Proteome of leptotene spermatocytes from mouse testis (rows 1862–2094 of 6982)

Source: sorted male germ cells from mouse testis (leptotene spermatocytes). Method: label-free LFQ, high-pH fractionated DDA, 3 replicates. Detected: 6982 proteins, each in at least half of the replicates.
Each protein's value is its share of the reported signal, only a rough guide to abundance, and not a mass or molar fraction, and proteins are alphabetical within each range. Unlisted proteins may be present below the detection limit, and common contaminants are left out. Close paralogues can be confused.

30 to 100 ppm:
gene	description
Aak1	AP2-associated protein kinase 1
Abcb7	Iron-sulfur clusters transporter ABCB7, mitochondrial
Abcd3	ATP-binding cassette sub-family D member 3
Abi1	Abl interactor 1
Acaa2	3-ketoacyl-CoA thiolase, mitochondrial
Acp6	Lysophosphatidic acid phosphatase type 6
Acyp1	Acylphosphatase-1
Adpgk	ADP-dependent glucokinase
Ahcyl1	S-adenosylhomocysteine hydrolase-like protein 1
Aip	AH receptor-interacting protein
Ak4	Adenylate kinase 4, mitochondrial
Akr1b8	Aldose reductase-related protein 2
Apaf1	Apoptotic protease-activating factor 1
Arhgap29	Rho GTPase-activating protein 29
Arhgef7	Rho guanine nucleotide exchange factor 7
Arih1	E3 ubiquitin-protein ligase ARIH1
Arl3	ADP-ribosylation factor-like protein 3
Armc8	Armadillo repeat-containing protein 8
Armt1	Damage-control phosphatase ARMT1
Arpc3	Actin-related protein 2/3 complex subunit 3
Arpc4	Actin-related protein 2/3 complex subunit 4
Asah1	Acid ceramidase
Aspscr1	Tether containing UBX domain for GLUT4
Atl3	Atlastin-3
Atox1	Copper transport protein ATOX1
Atp2b4	Plasma membrane calcium-transporting ATPase 4
Atp5mj	ATP synthase F(0) complex subunit j, mitochondrial
Atp6v0d1	V-type proton ATPase subunit d 1
Baiap2	BAR/IMD domain-containing adapter protein 2
Bola2	BolA-like protein 2
Brms1l	Breast cancer metastasis-suppressor 1-like protein
Carmil1	F-actin-uncapping protein LRRC16A
Cbl	E3 ubiquitin-protein ligase CBL
Cc2d1a	Coiled-coil and C2 domain-containing protein 1A
Cdc40	Pre-mRNA-processing factor 17
Cdk5rap3	CDK5 regulatory subunit-associated protein 3
Cenpc	Centromere protein C
Cep72	Centrosomal protein of 72 kDa
Cep85	Centrosomal protein of 85 kDa
Chtf18	Chromosome transmission fidelity protein 18 homolog
Cimip4	Ciliary microtubule inner protein 4
Cisd2	CDGSH iron-sulfur domain-containing protein 2
Clpx	ATP-dependent clpX-like chaperone, mitochondrial
Cnot3	CCR4-NOT transcription complex subunit 3
Cnot9	CCR4-NOT transcription complex subunit 9
Cnpy2	Protein canopy homolog 2
Cog4	Conserved oligomeric Golgi complex subunit 4
Cox7a2	Cytochrome c oxidase subunit 7A2, mitochondrial
Crkl	Crk-like protein
Crlf3	Cytokine receptor-like factor 3
Csnk1d	Casein kinase I isoform delta
Cstb	Cystatin-B
Ctbp1	C-terminal-binding protein 1
Ctnnd1	Catenin delta-1
Ddx31	ATP-dependent DNA helicase DDX31
Ddx47	Probable ATP-dependent RNA helicase DDX47
Ddx56	Probable ATP-dependent RNA helicase DDX56
Ddx59	Probable ATP-dependent RNA helicase DDX59
Dhx40	Probable ATP-dependent RNA helicase DHX40
Dimt1	Dimethyladenosine transferase
Dnaja3	DnaJ homolog subfamily A member 3, mitochondrial
Dnajc11	DnaJ homolog subfamily C member 11
Dnttip2	Deoxynucleotidyltransferase terminal-interacting protein 2
Dynll1	Dynein light chain 1, cytoplasmic
Dynll2	Dynein light chain 2, cytoplasmic
Dynlt1	Dynein light chain Tctex-type 1
Ebna1bp2	Probable rRNA-processing protein EBP2
Ehd4	EH domain-containing protein 4
Emc2	ER membrane protein complex subunit 2
Ensa	Alpha-endosulfine
Epb41l5	Band 4.1-like protein 5
Ercc2	General transcription and DNA repair factor IIH helicase subunit XPD
Etfdh	Electron transfer flavoprotein-ubiquinone oxidoreductase, mitochondrial
Exoc5	Exocyst complex component 5
Ezr	Ezrin
Fam169a	Soluble lamin-associated protein of 75 kDa
Fam98a	Protein FAM98A
Fcsk	L-fucose kinase
Fignl1	Fidgetin-like protein 1
Fnta	Protein farnesyltransferase/geranylgeranyltransferase type-1 subunit alpha
Ftsj3	pre-rRNA 2'-O-ribose RNA methyltransferase FTSJ3
Git1	ARF GTPase-activating protein GIT1
Gnb1	Guanine nucleotide-binding protein G(I)/G(S)/G(T) subunit beta-1
Gpat2	Glycerol-3-phosphate acyltransferase 2, mitochondrial
Gtf2b	Transcription initiation factor IIB
Gtf2h1	General transcription factor IIH subunit 1
Gtpbp1	GTP-binding protein 1
H2-K1	H-2 class I histocompatibility antigen, K-B alpha chain
Hibch	3-hydroxyisobutyryl-CoA hydrolase, mitochondrial
Hint2	Adenosine 5'-monophosphoramidase HINT2
Hook3	Protein Hook homolog 3
Itch	E3 ubiquitin-protein ligase Itchy
Kdm2a	Lysine-specific demethylase 2A
Kif20a	Kinesin-like protein KIF20A
Kif3c	Kinesin-like protein KIF3C
Kntc1	Kinetochore-associated protein 1
Lamp1	Lysosome-associated membrane glycoprotein 1
Lamtor5	Ragulator complex protein LAMTOR5
Lin7c	Protein lin-7 homolog C
Lsm14a	Protein LSM14 homolog A
Lsm5	U6 snRNA-associated Sm-like protein LSm5
Lypla2	Acyl-protein thioesterase 2
Man2b1	Lysosomal alpha-mannosidase
Map1b	Microtubule-associated protein 1B
Mapk3	Mitogen-activated protein kinase 3
Mfn1	Mitofusin-1
Mia3	Transport and Golgi organization protein 1 homolog
Mpc1	Mitochondrial pyruvate carrier 1
Mphosph8	M-phase phosphoprotein 8
Mrpl28	Large ribosomal subunit protein bL28m
Mrrf	Ribosome-recycling factor, mitochondrial
Mtap	S-methyl-5'-thioadenosine phosphorylase
Ncapd3	Condensin-2 complex subunit D3
Ncbp2	Nuclear cap-binding protein subunit 2
Ncln	BOS complex subunit NCLN
Ndufs7	NADH dehydrogenase [ubiquinone] iron-sulfur protein 7, mitochondrial
Ndufv2	NADH dehydrogenase [ubiquinone] flavoprotein 2, mitochondrial
Nelfcd	Negative elongation factor D
Nemf	Ribosome quality control complex subunit NEMF
Nfs1	Cysteine desulfurase
Nmral1	NmrA-like family domain-containing protein 1
Nol11	Nucleolar protein 11
Nsd2	Histone-lysine N-methyltransferase NSD2
Nup188	Nucleoporin NUP188
Nup35	Nucleoporin NUP35
Nup37	Nucleoporin Nup37
Nup43	Nucleoporin Nup43
Nup88	Nuclear pore complex protein Nup88
Oga	Protein O-GlcNAcase
Paf1	RNA polymerase II-associated factor 1 homolog
Paip1	Polyadenylate-binding protein-interacting protein 1
Papola	Poly(A) polymerase alpha
Pbk	Lymphokine-activated killer T-cell-originated protein kinase
Pck2	Phosphoenolpyruvate carboxykinase [GTP], mitochondrial
Pdha1	Pyruvate dehydrogenase E1 component subunit alpha, somatic form, mitochondrial
Pdk3	[Pyruvate dehydrogenase (acetyl-transferring)] kinase isozyme 3, mitochondrial
Pdlim5	PDZ and LIM domain protein 5
Pdpk1	3-phosphoinositide-dependent protein kinase 1
Pdpr	Pyruvate dehydrogenase phosphatase regulatory subunit, mitochondrial
Pelp1	Proline-, glutamic acid- and leucine-rich protein 1
Pex1	Peroxisomal ATPase PEX1
Pfn2	Profilin-2
Pgrmc2	Membrane-associated progesterone receptor component 2
Pip4k2c	Phosphatidylinositol 5-phosphate 4-kinase type-2 gamma
Piwil1	Piwi-like protein 1
Pkn2	Serine/threonine-protein kinase N2
Plbd2	Putative phospholipase B-like 2
Plod1	Procollagen-lysine,2-oxoglutarate 5-dioxygenase 1
Plpbp	Pyridoxal phosphate homeostasis protein
Polb	DNA polymerase beta
Poldip2	Polymerase delta-interacting protein 2
Poldip3	Polymerase delta-interacting protein 3
Polr3b	DNA-directed RNA polymerase III subunit RPC2
Ppil4	Peptidyl-prolyl cis-trans isomerase-like 4
Ppp1cc	Serine/threonine-protein phosphatase PP1-gamma catalytic subunit
Ppp4r3b	Serine/threonine-protein phosphatase 4 regulatory subunit 3B
Ppwd1	Peptidylprolyl isomerase domain and WD repeat-containing protein 1
Psme4	Proteasome activator complex subunit 4
Ptges2	Prostaglandin E synthase 2
Pycr3	Pyrroline-5-carboxylate reductase 3
Rab5a	Ras-related protein Rab-5A
Rad21	Double-strand-break repair protein rad21 homolog
Ralgapa1	Ral GTPase-activating protein subunit alpha-1
Rars2	Probable arginine--tRNA ligase, mitochondrial
Rbbp5	Retinoblastoma-binding protein 5
Rbbp6	E3 ubiquitin-protein ligase RBBP6
Rbm19	Probable RNA-binding protein 19
Rbm5	RNA-binding protein 5
Rbx1	E3 ubiquitin-protein ligase RBX1
Recql	ATP-dependent DNA helicase Q1
Rev3l	DNA polymerase zeta catalytic subunit
Rictor	Rapamycin-insensitive companion of mTOR
Rpl37a	Large ribosomal subunit protein eL43
Rpp30	Ribonuclease P protein subunit p30
Rprd1a	Regulation of nuclear pre-mRNA domain-containing protein 1A
Rrp9	U3 small nucleolar RNA-interacting protein 2
Safb2	Scaffold attachment factor B2
Samd4b	Protein Smaug homolog 2
Sar1a	Small COPII coat GTPase SAR1A
Sbno2	Protein strawberry notch homolog 2
Senp3	Sentrin-specific protease 3
Septin10	Septin-10
Septin7	Septin-7
Sh3glb2	Endophilin-B2
Slc12a2	Solute carrier family 12 member 2
Sltm	SAFB-like transcription modulator
Smg1	Serine/threonine-protein kinase SMG1
Smndc1	Survival of motor neuron-related-splicing factor 30
Snap29	Synaptosomal-associated protein 29
Srgap2	SLIT-ROBO Rho GTPase-activating protein 2
Srsf4	Serine/arginine-rich splicing factor 4
Strn3	Striatin-3
Strn4	Striatin-4
Stx17	Syntaxin-17
Supt20h	Transcription factor SPT20 homolog
Taf4b	Transcription initiation factor TFIID subunit 4B
Tarbp2	RISC-loading complex subunit TARBP2
Tax1bp1	Tax1-binding protein 1 homolog
Tbc1d8b	TBC1 domain family member 8B
Tdrd7	Tudor domain-containing protein 7
Thoc3	THO complex subunit 3
Tm9sf4	Transmembrane 9 superfamily member 4
Tmem43	Transmembrane protein 43
Tmem87a	Transmembrane protein 87A
Topbp1	DNA topoisomerase 2-binding protein 1
Trmt1	tRNA (guanine(26)-N(2))-dimethyltransferase
Trmt2a	tRNA (uracil-5-)-methyltransferase homolog A
Trrap	Transformation/transcription domain-associated protein
Ttn	Titin
Tusc3	Dolichyl-diphosphooligosaccharide--protein glycosyltransferase subunit TUSC3
Twf2	Twinfilin-2
Txndc12	Thioredoxin domain-containing protein 12
Ubap2	Ubiquitin-associated protein 2
Ube2m	NEDD8-conjugating enzyme Ubc12
Ubqln1	Ubiquilin-1
Ufm1	Ubiquitin-fold modifier 1
Uhrf1	E3 ubiquitin-protein ligase UHRF1
Utp11	Probable U3 small nucleolar RNA-associated protein 11
Utp15	U3 small nucleolar RNA-associated protein 15 homolog
Vps16	Vacuolar protein sorting-associated protein 16 homolog
Vps36	Vacuolar protein-sorting-associated protein 36
Vps50	Syndetin
Vps51	Vacuolar protein sorting-associated protein 51 homolog
Vps52	Vacuolar protein sorting-associated protein 52 homolog
Vti1b	Vesicle transport through interaction with t-SNAREs homolog 1B
Washc2	WASH complex subunit 2
Wdr48	WD repeat-containing protein 48
Wdr7	WD repeat-containing protein 7
Yes1	Tyrosine-protein kinase Yes
Zc3h11a	Zinc finger CCCH domain-containing protein 11A
Zcchc8	Zinc finger CCHC domain-containing protein 8
Zmym2	Zinc finger MYM-type protein 2
Znrd2	Protein ZNRD2